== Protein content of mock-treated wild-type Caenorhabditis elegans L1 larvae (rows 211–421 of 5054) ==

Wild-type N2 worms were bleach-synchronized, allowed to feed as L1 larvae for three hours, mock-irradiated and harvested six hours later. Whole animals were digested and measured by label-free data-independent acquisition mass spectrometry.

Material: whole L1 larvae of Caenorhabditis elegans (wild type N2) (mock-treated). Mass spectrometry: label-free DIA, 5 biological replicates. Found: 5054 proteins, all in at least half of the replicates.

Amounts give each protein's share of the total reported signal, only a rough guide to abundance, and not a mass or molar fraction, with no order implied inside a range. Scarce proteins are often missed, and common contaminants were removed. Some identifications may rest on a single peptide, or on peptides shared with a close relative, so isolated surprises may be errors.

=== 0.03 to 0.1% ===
aagr-3 (Acid Alpha Glucosidase Relate); abce-1 (ABC transporter, class E); acdh-10 (Probable medium-chain specific acyl-CoA dehydrogenase 10, mitochondrial); acdh-12 (Acyl CoA DeHydrogenase); acdh-3 (Acyl CoA DeHydrogenase); acs-14 (Fatty Acid CoA Synthetase family); akap-1 (KH domain-containing protein akap-1); alh-12 (ALdehyde deHydrogenase); alh-6 (ALdehyde deHydrogenase); aly-3 (Ref/ALY RNA export adaptor family).
ampd-1 (AMP deaminase); ard-1 (Alcohol/Ribitol Dehydrogenase family); asp-2 (ASpartyl Protease); B0334.3 (2-hydroxyacyl-CoA lyase); B0491.5 (Complex I-B14.7); bckd-1A (2-oxoisovalerate dehydrogenase subunit alpha, mitochondrial); bckd-1b (Branched Chain Keto acid Dehydrogenase e1 (E1) subunit); C01G10.8 (Activator of Hsp90 ATPase AHSA1-like N-terminal domain-containing protein); C02B10.4 (RRM domain-containing protein); C02D5.4 (Glutathione S-transferase omega).
C06G3.5 (adenosine deaminase); C08F8.9 (Uncharacterized protein); C16A3.5 (NADH dehydrogenase [ubiquinone] 1 beta subcomplex subunit 9); C18E9.4 (NADH dehydrogenase [ubiquinone] 1 beta subcomplex subunit 3); C24A3.2 (Neuropeptide-like peptide 36); C31C9.2 (D-3-phosphoglycerate dehydrogenase); C32D5.8 (protein-disulfide reductase); C34E7.4 (GM2 Activator Protein family member); calu-1 (CALUmenin (Calcium-binding protein) homolog); cbs-1 (Cystathionine beta-synthase cbs-1).
cct-6 (T-complex protein 1 subunit zeta); cdd-1 (Cytidine deaminase); CELE_F13C5.2 (Bromo domain-containing protein); CELE_F26E4.6 (Cytochrome c oxidase polypeptide VIIc); CELE_F29C4.2 (Mitochondrial cytochrome c oxidase subunit VIc/VIIs domain-containing protein); CELE_F33D11.10 (RNA helicase); CELE_F36A2.7 (Cytochrome c oxidase subunit 4); CELE_F42A10.5 (Protein CDV3 homolog); CELE_F42G8.10 (NADH dehydrogenase [ubiquinone] 1 beta subcomplex subunit 11, mitochondrial); CELE_F45D11.14 (B30.2/SPRY domain-containing protein).
CELE_F45H10.3 (NADH dehydrogenase [ubiquinone] 1 alpha subcomplex subunit 7); CELE_F47G9.1 (GOLD domain-containing protein); CELE_F49C12.12 (Ribonuclease kappa); CELE_F49D11.10 (WD_REPEATS_REGION domain-containing protein); CELE_F49E2.5 (Nucleolar protein 16); CELE_F53F4.11 (Ribosomal L1 domain-containing protein); CELE_F56A8.3 (Disease resistance R13L4/SHOC-2-like LRR domain-containing protein); CELE_F56D3.1 (Apple domain-containing protein); CELE_F56F11.4 (AAA+ ATPase domain-containing protein); CELE_F57F5.1 (Peptidase C1A papain C-terminal domain-containing protein).
CELE_F59B1.2 (Secreted protein); CELE_H03A11.2 (NLPC_P60 domain-containing protein); CELE_K02D7.1 (Purine nucleoside phosphorylase); CELE_K03E5.2 (CaLponIn-liKe proteins); CELE_K08D12.3 (CCHC-type domain-containing protein); CELE_K10C2.1 (Carboxypeptidase); CELE_K12C11.1 (Xaa-Pro dipeptidase); CELE_R02D3.1 (Saccharopine dehydrogenase); CELE_R04B5.11 (Transposase); CELE_R05F9.6 (phosphoglucomutase (alpha-D-glucose-1,6-bisphosphate-dependent)).
CELE_R05H5.3 (protein-disulfide reductase); CELE_T02H6.11 (Cytochrome b-c1 complex subunit 7); CELE_T08H10.1 (NADP-dependent oxidoreductase domain-containing protein); CELE_T09B4.8 (Alanine--glyoxylate aminotransferase 2, mitochondrial); CELE_T21H3.1 (Fungal lipase-type domain-containing protein); CELE_T23E7.2 (Aggrecan core protein); CELE_T26E3.5 (F-box domain-containing protein); CELE_T28F3.5 (acetyl-CoA carboxylase); CELE_Y11D7A.10 (Transposase); CELE_Y38F2AR.9 (Protein transport protein Sec61 subunit beta).
CELE_Y54F10AM.5 (NADH dehydrogenase [ubiquinone] 1 alpha subcomplex subunit 8); CELE_Y55F3AM.13 (FH2 domain-containing protein); CELE_Y57A10A.23 (Thioredoxin domain-containing protein); CELE_Y57A10A.26 (GST N-terminal domain-containing protein); CELE_Y60A3A.9 (GOLD domain-containing protein); CELE_Y63D3A.7 (NADH dehydrogenase [ubiquinone] 1 alpha subcomplex subunit 2); CELE_Y71G10AL.1 (RRM domain-containing protein); CELE_Y87G2A.19 (LITAF domain-containing protein); CELE_ZK1307.8 (Glucosidase 2 subunit beta); CELE_ZK622.4 (LIM zinc-binding domain-containing protein).
chdp-1 (Calponin homology domain-containing protein); cisd-1 (CDGSH Iron Sulfur Domain protein homolog); copa-1 (Coatomer subunit alpha); copb-1 (Coatomer subunit beta); copg-1 (Probable coatomer subunit gamma); csq-1 (Calsequestrin); cth-2 (Putative cystathionine gamma-lyase 2); ctl-1 (Catalase-2); ctps-1 (CTP synthase); cyc-1 (CYtochrome C).
dhs-12 (DeHydrogenases, Short chain); dhs-6 (DeHydrogenases, Short chain); dig-1 (Mesocentin); dlst-1 (DihydroLipoamide S-SuccinylTransferase); dnj-12 (DNaJ domain (Prokaryotic heat shock protein)); dpt-1 (Dipeptidyl peptidase 3); drr-2 (Dietary Restriction Response (WT but not eat-2 lifespan increased)); ears-1 (Glutamyl(E) Amino-acyl tRNA Synthetase); ech-1.1 (Enoyl-CoA Hydratase); ech-1.2 (Enoyl-CoA Hydratase).
ech-5 (Enoyl-CoA Hydratase); egl-4 (cGMP-dependent protein kinase egl-4); eif-1 (Eukaryotic Initiation Factor); eif-1.a (Eukaryotic Initiation Factor); eif-2alpha (Eukaryotic Initiation Factor); eif-2gamma (Eukaryotic Initiation Factor); eif-3.L (Eukaryotic translation initiation factor 3 subunit L); elb-1 (ELongin B); epi-1 (Laminin-like protein epi-1); F08B12.4 (Uncharacterized protein F08B12.4).
fah-1 (Fumarylacetoacetase); fasn-1 (Fatty Acid SyNthase); fbp-1 (Fructose-1,6-BiPhosphatase); fkb-5 (Peptidylprolyl isomerase); fln-1 (FiLamiN (Actin binding protein) homolog); frm-1 (FERM domain (Protein4.1-ezrin-radixin-moesin) family); gcst-1 (Aminomethyltransferase); gei-15 (GEX Interacting protein); gldc-1 (Glycine cleavage system P protein); glrx-10 (Glutaredoxin-1).
got-2.1 (Aspartate aminotransferase); gpa-13 (Guanine nucleotide-binding protein alpha-13 subunit); gst-20 (Glutathione S-Transferase); gst-27 (Glutathione S-Transferase); gst-35 (Glutathione S-Transferase); gta-1 (Probable 4-aminobutyrate aminotransferase, mitochondrial); guk-1 (GUanylate Kinase); haf-4 (HAlF transporter (PGP related)); haf-9 (HAlF transporter (PGP related)); hpo-19 (NADH-cytochrome b5 reductase).
hpo-34 (ZM domain-containing protein); hprt-1 (Hypoxanthine PhosphoRibosylTransferase homolog); hsp-17 (Heat Shock Protein); hsp-25 (Heat Shock Protein); hxk-3 (Phosphotransferase); idh-2 (Isocitrate dehydrogenase); idhg-1 (Isocitrate dehydrogenase); ivd-1 (IsoValeryl-CoA Dehydrogenase); ketn-1 (Kettin homolog); kin-20 (Casein kinase I isoform delta).
lam-1 (LAMinin related. See also lmb); lea-1 (Plant Late Embryo Abundant (LEA) related); lec-10 (Galectin); lec-9 (Galectin); let-716 (rRNA biogenesis protein RRP5); let-805 (Myotactin form B); maoc-1 (MAO-C-like dehydratase domain); mars-1 (Methionine--tRNA ligase, cytoplasmic); mbf-1 (MBF (Multiprotein bridging factor) transcriptional coactivator); mca-3 (Calcium-transporting ATPase).
mccc-1 (MethylCrotonoyl-Coenzyme A Carboxylase (Alpha)); men-1 (Malic enzyme); mrpl-12 (Mitochondrial Ribosomal Protein, Large); msa-1 (Microfilaria Surface-Associated protein); mtch-1 (MiTochondrial Carrier Homolog); ncx-2 (Na/Ca eXchangers); nex-1 (Annexin); nit-1 (NITrilase); nkb-3 (Probable sodium/potassium-transporting ATPase subunit beta-3); nmt-1 (Probable glycylpeptide N-tetradecanoyltransferase).
nol-5 (NucleOLar protein); npp-9 (Nuclear Pore complex Protein); nsun-1 (26S rRNA (cytosine-C(5))-methyltransferase nsun-1); nuo-1 (NADH Ubiquinone Oxidoreductase); nuo-2 (NADH Ubiquinone Oxidoreductase); nuo-4 (NADH dehydrogenase [ubiquinone] 1 alpha subcomplex subunit 10, mitochondrial); nuo-5 (NADH Ubiquinone Oxidoreductase); ola-1 (Obg-like ATPase 1); pars-1 (Prolyl Amino-acyl tRNA Synthetase); pbs-1 (Proteasome subunit beta type).
pdha-1 (Probable pyruvate dehydrogenase E1 component subunit alpha, mitochondrial); pmt-1 (Phosphoethanolamine N-methyltransferase 1); pod-2 (Acetyl-CoA carboxylase); pph-1 (Serine/threonine-protein phosphatase); qars-1 (Probable glutamine--tRNA ligase); qdpr-1 (Quinoid DihydroPteridine Reductase); rab-5 (RAB family); rad-23 (UV excision repair protein RAD23); ret-1 (Reticulon-like protein); rnp-4 (RNA-binding protein rnp-4).
rpt-1 (26S proteasome regulatory subunit 7); sax-7 (Sensory AXon guidance); sdha-2 (Succinate dehydrogenase [ubiquinone] flavoprotein subunit, mitochondrial); sdz-24 (SKN-1 Dependent Zygotic transcript); sec-23 (Yeast SEC homolog); spp-17 (SaPosin-like Protein family); sto-1/unc-1/sto-4/… (Stomatin-1); sucl-2 (Succinate--CoA ligase); sup-26 (SUPpressor); swsn-1 (SWI/SNF nucleosome remodeling complex component).
tald-1 (Transaldolase); tba-1 (Tubulin alpha chain); tcc-1 (Transmembrane and Coiled-Coil protein); trap-3 (TRanslocon-Associated Protein); ttn-1 (Titin homolog); ttr-17 (TransThyretin-Related family domain); ttr-18 (TransThyretin-Related family domain); uba-1 (UBA (Human ubiquitin) related); ucr-11 (Ubiquinol-Cytochrome c oxidoReductase complex); ucr-2.1 (Ubiquinol-Cytochrome c oxidoReductase complex).
ugt-19 (UDP-GlucuronosylTransferase); ugt-22 (UDP-glucuronosyltransferase); unc-22 (Twitchin); unc-43 (Calcium/calmodulin-dependent protein kinase type II); unc-44 (Trans-sialidase); unc-70 (Spectrin beta chain); upb-1 (UreidoPropionase Beta); vbh-1 (Vasa-and Belle-like Helicase); vha-19 (V-type proton ATPase subunit S1); vpr-1 (Major sperm protein).
ztf-7 (Zinc finger protein ztf-7).